Title: ANPEP (Aminopeptidase) in Canis lupus

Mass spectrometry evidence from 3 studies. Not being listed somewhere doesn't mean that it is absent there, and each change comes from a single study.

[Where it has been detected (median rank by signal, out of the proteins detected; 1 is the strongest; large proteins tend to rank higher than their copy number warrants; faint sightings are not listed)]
mammary tumor | #480 of 2000 (1 study)

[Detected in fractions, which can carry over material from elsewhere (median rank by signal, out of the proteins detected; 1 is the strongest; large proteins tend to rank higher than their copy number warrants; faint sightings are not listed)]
duodenum, mucus | #14 of 3300 (1 study)
jejunum, mucus | #19 of 3500 (1 study)
ileum, mucus | #22 of 3100 (1 study)
cecum, mucus | #32 of 2700 (1 study)
proximal colon, mucus | #54 of 3200 (1 study)
distal colon, mucus | #84 of 3600 (1 study)

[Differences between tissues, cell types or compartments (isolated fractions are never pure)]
pooled cerebrospinal fluid from dogs | SEC fraction 3 (EV-enriched) vs intact CSF | 22-fold higher (n=3)